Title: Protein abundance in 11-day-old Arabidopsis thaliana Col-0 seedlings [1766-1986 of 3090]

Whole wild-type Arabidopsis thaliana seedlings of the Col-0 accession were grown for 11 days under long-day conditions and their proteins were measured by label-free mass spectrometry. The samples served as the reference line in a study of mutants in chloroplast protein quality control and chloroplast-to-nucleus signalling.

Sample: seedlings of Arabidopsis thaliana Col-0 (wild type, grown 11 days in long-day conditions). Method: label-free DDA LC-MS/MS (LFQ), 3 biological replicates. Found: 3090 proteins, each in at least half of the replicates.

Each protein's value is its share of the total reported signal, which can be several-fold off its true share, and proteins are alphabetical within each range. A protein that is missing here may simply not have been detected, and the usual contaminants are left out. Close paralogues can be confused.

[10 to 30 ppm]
4CL4 (4-coumarate--CoA ligase 4) [Q9LU36]; 4CLL7 (4-coumarate--CoA ligase-like 7) [Q9M0X9]; AAC2/AAC3 (ADP,ATP carrier protein 2, mitochondrial) [P40941]; ABC1K8 (Protein ACTIVITY OF BC1 COMPLEX KINASE 8, chloroplastic) [Q93Y08]; ABCC14 (ABC transporter C family member 14) [Q9LZJ5]; ABCF4 (ABC transporter F family member 4) [Q9M1H3]; ACA4 (Calcium-transporting ATPase 4, plasma membrane-type) [O22218]; ACLB-2 (ATP-citrate synthase beta chain protein 2) [Q9FGX1]; AGAL3 (Alpha-galactosidase 3) [Q8VXZ7]; AGT2 (Alanine--glyoxylate aminotransferase 2 homolog 1, mitochondrial) [Q940M2]; AIG2B (Protein AIG2 B) [Q9MBH2]; ALDH10A9 (Aminoaldehyde dehydrogenase ALDH10A9, peroxisomal) [Q9STS1]; AP2M (AP-2 complex subunit mu) [O23140]; APK1 (Adenylyl-sulfate kinase 1, chloroplastic) [Q43295]; ARA1 (L-arabinokinase) [O23461]; AT1G18270 (ketose-bisphosphate aldolase class-II family protein); AT1G20220.1 (Alba DNA/RNA-binding protein); At1g26550 (FKBP-like peptidyl-prolyl cis-trans isomerase family protein) [AT1G26550]; AT1G29350 (Kinase-related protein of unknown function (DUF1296)); At1g31160 (HISTIDINE TRIAD NUCLEOTIDE-BINDING 2) [AT1G31160]; At1g33040 (Nascent polypeptide-associated complex subunit alpha-like protein 5) [Q8LGC6]; At1g33600 (Leucine-rich repeat (LRR) family protein) [AT1G33600]; At1g48610 (Putative DNA-binding protein At1g48610) [Q94AD1]; At1g50450 (Saccharopine dehydrogenase) [AT1G50450]; At1g52670 (Single hybrid motif superfamily protein) [AT1G52670]; At1g54220 (Dihydrolipoyllysine-residue acetyltransferase component 3 of pyruvate dehydrogenase complex, mitochondrial) [Q5M729]; At1g54860 (Glycoprotein membrane precursor GPI-anchored) [AT1G54860]; At1g60000 (RNA-binding (RRM/RBD/RNP motifs) family protein) [AT1G60000]; At1g67680 (SRP72 RNA-binding domain) [AT1G67680].
At1g75460 (ATP-dependent protease La (LON) domain protein) [AT1G75460]; At1g76810 (eukaryotic translation initiation factor 2 (eIF-2) family protein) [AT1G76810]; At2g03420 (unknown protein) [AT2G03420]; At2g20760/At3g51890 (Clathrin light chain 1) [Q9SKU1]; AT2G21620 (Adenine nucleotide alpha hydrolases-like superfamily protein); AT2G33600 (NAD(P)-binding Rossmann-fold superfamily protein); At2g37400 (Tetratricopeptide repeat (TPR)-like superfamily protein) [AT2G37400]; At2g41040 (Uncharacterized methyltransferase At2g41040, chloroplastic) [Q0WPT7]; At2g42770 (Peroxisomal membrane 22 kDa (Mpv17/PMP22) family protein) [AT2G42770]; At3g07470 (Protein of unknown function, DUF538) [AT3G07470]; At3g07670 (Rubisco methyltransferase family protein) [AT3G07670]; AT3G12080 (GTP-binding family protein); At3g16530 (Lectin-like protein At3g16530) [Q9LK72]; At3g53560 (Tetratricopeptide repeat (TPR)-like superfamily protein) [AT3G53560]; AT3G56130 (biotin/lipoyl attachment domain-containing protein); At3g57050 (Cystathionine beta-lyase, chloroplastic) [P53780]; AT3G61820.1 (Eukaryotic aspartyl protease family protein); At3g62110 (Pectin lyase-like superfamily protein) [AT3G62110]; At3g62360 (Carbohydrate-binding-like fold) [AT3G62360]; At4g00165 (Putative lipid-binding protein At4g00165) [Q8RW93]; At4g01883 (Polyketide cyclase / dehydrase and lipid transport protein) [AT4G01883]; At4g09620 (Mitochondrial transcription termination factor family protein) [AT4G09620]; AT4G10750.1 (Phosphoenolpyruvate carboxylase family protein); At4g11175 (Translation initiation factor IF-1, chloroplastic) [O82499]; At4g12830 (alpha/beta-Hydrolases superfamily protein) [AT4G12830]; AT4G19880 (Glutathione S-transferase family protein); At4g29590 (S-adenosyl-L-methionine-dependent methyltransferases superfamily protein) [AT4G29590]; At4g29670 (Thioredoxin-like 2-2, chloroplastic) [Q8LCT3]; AT4G30330 (Small nuclear ribonucleoprotein family protein).
AT4G31340 (myosin heavy chain-related); At4g34290 (SWIB/MDM2 domain superfamily protein) [AT4G34290]; AT4G37550 (Acetamidase/Formamidase family protein); AT4G39040.1 (RNA-binding CRS1 / YhbY (CRM) domain protein); AT4G39150 (DNAJ heat shock N-terminal domain-containing protein); At5g02940 (Putative ion channel POLLUX-like 1) [Q8VZM7]; At5g03430 (phosphoadenosine phosphosulfate (PAPS) reductase family protein) [AT5G03430]; At5g05200 (Uncharacterized aarF domain-containing protein kinase At5g05200, chloroplastic) [Q9ASX5]; At5g08180 (H/ACA ribonucleoprotein complex subunit 2-like protein) [Q9LEY9]; AT5G10330.3 (histidinol phosphate aminotransferase 1); At5g14120 (Major facilitator superfamily protein) [AT5G14120]; AT5G19140 (Aluminium induced protein with YGL and LRDR motifs); At5g23890 (LOCATED IN: mitochondrion, chloroplast thylakoid membrane, chloroplast, plastid, chloroplast envelope) [AT5G23890]; At5g39080 (HXXXD-type acyl-transferase family protein) [AT5G39080]; At5g39410 (Probable mitochondrial saccharopine dehydrogenase-like oxidoreductase At5g39410) [Q8LGI2]; At5g42100 (Glucan endo-1,3-beta-glucosidase 10) [Q9FHX5]; AT5G44020.1 (HAD superfamily, subfamily IIIB acid phosphatase); At5g47890 (NADH dehydrogenase [ubiquinone] 1 alpha subcomplex subunit 2) [Q9FIJ2]; At5g58090 (Glucan endo-1,3-beta-glucosidase 6) [Q93Z08]; At5g59250 (D-xylose-proton symporter-like 3, chloroplastic) [Q0WWW9]; AT5G63620.2 (GroES-like zinc-binding alcohol dehydrogenase family protein); At5g63680 (Pyruvate kinase family protein) [AT5G63680]; At5g64380 (Inositol monophosphatase family protein) [AT5G64380]; At5g66470 (GTPase ERA-like, chloroplastic) [Q8VZ74]; At5g66720 (Probable protein phosphatase 2C 80) [Q9LVQ8]; AXS1 (UDP-D-apiose/UDP-D-xylose synthase 1) [Q9ZUY6]; B''GAMMA/B''BETA (Probable serine/threonine protein phosphatase 2A regulatory subunit B''gamma) [Q8VZQ4]; BCA5 (Beta carbonic anhydrase 5, chloroplastic) [Q94CE3]; BCE2 (Lipoamide acyltransferase component of branched-chain alpha-keto acid dehydrogenase complex, mitochondrial) [Q9M7Z1].
BFRUCT3 (Acid beta-fructofuranosidase 3, vacuolar) [Q43348]; BGAL8 (Beta-galactosidase 8) [Q9SCV4]; BGLU42 (Beta-glucosidase 42) [Q9FIW4]; BOLA4 (Protein BOLA4, chloroplastic/mitochondrial) [Q9LF68]; BPA1 (Binding partner of ACD11 1) [Q9LFD5]; CAD1 (Probable cinnamyl alcohol dehydrogenase 1) [Q9CAI3]; CHUP1 (Protein CHUP1, chloroplastic) [Q9LI74]; CIB22 (NADH dehydrogenase [ubiquinone] 1 beta subcomplex subunit 9) [Q945M1]; CLC-A (Chloride channel protein CLC-a) [P92941]; COX5B-2 (Cytochrome c oxidase subunit 5b-2, mitochondrial) [Q9SSB8]; COX6A (Cytochrome c oxidase subunit 6a, mitochondrial) [Q9T070]; CPP1 (Protein CHAPERONE-LIKE PROTEIN OF POR1, chloroplastic) [Q9FN50]; CRRSP38 (Cysteine-rich repeat secretory protein 38) [Q9LRJ9]; CSN4 (COP9 signalosome complex subunit 4) [Q8L5U0]; CXE4 (Probable carboxylesterase 4, mitochondrial) [Q9FX93]; CYC1-1 (Cytochrome c1 1, heme protein, mitochondrial) [Q9LK29]; CYP19-4 (Peptidyl-prolyl cis-trans isomerase CYP19-4) [Q8LDP4]; CYP84A1 (Cytochrome P450 84A1) [Q42600]; CYP97C1 (Carotene epsilon-monooxygenase, chloroplastic) [Q6TBX7]; DAAT (D-amino-acid transaminase, chloroplastic) [Q8L493]; DCP5 (Protein decapping 5) [Q9C658]; DEGP8 (Protease Do-like 8, chloroplastic) [Q9LU10]; DHFS (Dihydrofolate synthetase) [F4JYE9]; DRG1/DRG2 (Developmentally-regulated G-protein 1) [Q9LQK0]; DRG3 (Developmentally-regulated G-protein 3) [Q9SVA6]; DRP2A (Dynamin-2A) [Q9SE83]; ECI2 (Enoyl-CoA delta isomerase 2, peroxisomal) [O23299]; ECT2 (YTH domain-containing protein ECT2) [Q9LJE5]; EIF6-2 (Eukaryotic translation initiation factor 6-2) [Q9M060].
ENODL19 (Early nodulin-like protein 19) [Q9STZ8]; ERDJ2B (DnaJ protein ERDJ2B) [F4JIN3]; EXO70A1 (Exocyst complex component EXO70A1) [Q9LZD3]; FER3 (Ferritin-3, chloroplastic) [Q9LYN2]; FKBP16-1 (Peptidyl-prolyl cis-trans isomerase FKBP16-1, chloroplastic) [Q944B0]; FKBP18 (Peptidyl-prolyl cis-trans isomerase FKBP18, chloroplastic) [Q9LM71]; FLA17/FLA18 (Fasciclin-like arabinogalactan protein 17) [Q66GR0]; FYPP1/FYPP3 (Phytochrome-associated serine/threonine-protein phosphatase 1) [Q9SX52]; G6PD5 (Glucose-6-phosphate 1-dehydrogenase 5, cytoplasmic) [Q9LK23]; GET3A (ATPase GET3A) [Q949M9]; GGP1 (Gamma-glutamyl peptidase 1) [Q9M0A7]; GH3.15 (Indole-3-acetic acid-amido synthetase GH3.15) [Q8GZ29]; GSTU16 (Glutathione S-transferase U16) [Q9XIF8]; HOZ (Non-canonical heme oxygenase HOZ, chloroplastic) [Q8LDU1]; HXK2 (Hexokinase-2) [P93834]; IMDH2 (3-isopropylmalate dehydrogenase 2, chloroplastic) [P93832]; IMPA4 (Importin subunit alpha-4) [O80480]; ISS1 (Aromatic aminotransferase ISS1) [Q9C969]; JMJ30 (Lysine-specific demethylase JMJ30) [Q8RWR1]; LAP2 (Leucine aminopeptidase 2, chloroplastic) [Q944P7]; LGALDH (L-galactose dehydrogenase) [O81884]; LSM2 (Sm-like protein LSM2) [Q1H595]; LTD (Protein LHCP TRANSLOCATION DEFECT) [Q8VY88]; LTO1 (Thiol-disulfide oxidoreductase LTO1) [Q8L540]; LTP2 (Non-specific lipid-transfer protein 2) [Q9S7I3]; LTP6 (Non-specific lipid-transfer protein 6) [Q9LDB4]; LUT2 (Lycopene epsilon cyclase, chloroplastic) [Q38932]; Mge2 (GrpE protein homolog 2, mitochondrial) [Q8LB47]; MPC4/MPC3/MPC2 (Mitochondrial pyruvate carrier 4) [O49636].
MRS2-11 (Magnesium transporter MRS2-11, chloroplastic) [Q058N4]; MSI4 (WD-40 repeat-containing protein MSI4) [O22607]; MSRB1 (Peptide methionine sulfoxide reductase B1, chloroplastic) [Q9C8M2]; NHL3 (NDR1/HIN1-like protein 3) [Q9FNH6]; NIFS1 (Cysteine desulfurase, mitochondrial) [O49543]; OASC (Cysteine synthase, mitochondrial) [Q43725]; ORP3C (Oxysterol-binding protein-related protein 3C) [Q93Y40]; OST1B (Dolichyl-diphosphooligosaccharide--protein glycosyltransferase subunit 1B) [Q9ZUA0]; OVA7 (Serine--tRNA ligase, chloroplastic/mitochondrial) [Q8RWT8]; OVA9 (Glutamine--tRNA ligase, cytoplasmic) [Q8W4F3]; PAF1 (Proteasome subunit alpha type-1-A) [P34066]; PAO (Pheophorbide a oxygenase, chloroplastic) [Q9FYC2]; PAP10 (Probable plastid-lipid-associated protein 10, chloroplastic) [Q8W4F1]; PAPP5 (Serine/threonine-protein phosphatase 5) [Q84XU2]; PATROL1 (Protein unc-13 homolog) [Q8RX56]; PBD2 (Proteasome subunit beta type-2-B) [O24633]; PDF1A (Peptide deformylase 1A, chloroplastic/mitochondrial) [Q9FV53]; PDIL2-3 (Protein disulfide-isomerase 2-3) [O48773]; PDS5A (Sister chromatid cohesion protein PDS5 homolog A) [B6EUB3]; PDX2 (Probable pyridoxal 5'-phosphate synthase subunit PDX2) [Q8LAD0]; PES1 (Phytyl ester synthase 1, chloroplastic) [Q9ZVN2]; PLSP1 (Chloroplast processing peptidase) [Q8H0W1]; PME18 (Pectinesterase/pectinesterase inhibitor 18) [Q1JPL7]; PNSB4 (Photosynthetic NDH subunit of subcomplex B 4, chloroplastic) [Q8RXS1]; PNSL2 (Photosynthetic NDH subunit of lumenal location 2, chloroplastic) [Q9XI73]; PRFB1 (Peptide chain release factor PrfB1, chloroplastic) [Q9LVY0]; PSAT2 (Phosphoserine aminotransferase 2, chloroplastic) [Q9SHP0]; PSP (Phosphoserine phosphatase, chloroplastic) [O82796]; PSY1 (Phytoene synthase 1, chloroplastic) [P37271].
PTAC12 (Protein PLASTID TRANSCRIPTIONALLY ACTIVE 12, chloroplastic) [F4IHY7]; PTAC6 (PLASTID TRANSCRIPTIONALLY ACTIVE protein 6, chloroplastic) [Q9XI19]; RABA1C/RABA1D/RABA1F (Ras-related protein RABA1c) [Q9FK68]; RABG3A (Ras-related protein RABG3a) [Q948K8]; RANBP1B (Ran-binding protein 1 homolog b) [Q8RWG8]; RD21B (Probable cysteine protease RD21B) [Q9FMH8]; RH37 (DEAD-box ATP-dependent RNA helicase 37) [Q84W89]; RPL27AC (Large ribosomal subunit protein uL15x) [P49637]; RPL30B (Large ribosomal subunit protein eL30y) [Q8VZ19]; RPL9D (Large ribosomal subunit protein uL6x) [Q9SZX9]; RPS10A (Small ribosomal subunit protein eS10z) [Q9SW09]; RPT4A (26S proteasome regulatory subunit 10B homolog A) [Q9SEI3]; RUB2/RUB1 (Ubiquitin-NEDD8-like protein RUB2) [Q8RUC6]; RZ1A (Glycine-rich RNA-binding protein RZ1A) [Q9LIN3]; RZ1C (Glycine-rich RNA-binding protein RZ1C) [Q8RWN5]; SAR1B (Small COPII coat GTPase SAR1B) [Q01474]; SBT1.7 (Subtilisin-like protease SBT1.7) [O65351]; SCP2 (Sterol carrier protein 2) [Q9FMN0]; SDH2-1/SDH2-2 (Succinate dehydrogenase [ubiquinone] iron-sulfur subunit 1, mitochondrial) [Q8LBZ7]; SEC23F (Protein transport protein SEC23 F) [Q8VXX0]; SKP1A (SKP1-like protein 1A) [Q39255]; SS4 (Probable starch synthase 4, chloroplastic/amyloplastic) [Q0WVX5]; SSL4 (Protein STRICTOSIDINE SYNTHASE-LIKE 4) [Q9SD07]; SSU2 (3-isopropylmalate dehydratase small subunit 2) [Q9ZW84]; STR16 (Thiosulfate sulfurtransferase 16, chloroplastic) [Q39129]; STR2 (Thiosulfate/3-mercaptopyruvate sulfurtransferase 2) [Q24JL3]; SYCO (Cysteine--tRNA ligase, chloroplastic/mitochondrial) [F4IPY2]; TFCA (Tubulin-folding cofactor A) [O04350]; TIC20-II (Protein TIC 20-II, chloroplastic) [O82251].
TIC56 (Protein TIC 56, chloroplastic) [Q7Y1W1]; TIM50 (Mitochondrial import inner membrane translocase subunit TIM50) [Q8VYE2]; TOM2AH2 (Tetraspanin-18) [Q93XY5]; TUBB8 (Tubulin beta-8 chain) [P29516]; UCRY (Cytochrome b-c1 complex subunit 10, mitochondrial) [Q94K78]; UGT73B1 (UDP-glycosyltransferase 73B1) [Q8VZE9]; UGT74C1 (UDP-glycosyltransferase 74C1) [Q9SKC1]; UGT74D1 (UDP-glycosyltransferase 74D1) [Q9SKC5]; UGT75D1 (UDP-glycosyltransferase 75D1) [O23406]; UGT78D2 (Flavonol 3-O-glucosyltransferase) [Q9LFJ8]; UMK3 (UMP-CMP kinase 3) [O04905]; USP (UDP-sugar pyrophosphorylase) [Q9C5I1]; VSR1 (Vacuolar-sorting receptor 1) [P93026]; VSR3/VSR4 (Vacuolar-sorting receptor 3) [O80977]; WHY1 (Single-stranded DNA-binding protein WHY1, chloroplastic) [Q9M9S3]; XPO1 (Protein EXPORTIN 1A) [Q9SMV6]; Y14 (RNA-binding protein Y14) [F4I9J7]; YKT61 (VAMP-like protein YKT61) [Q9ZRD6].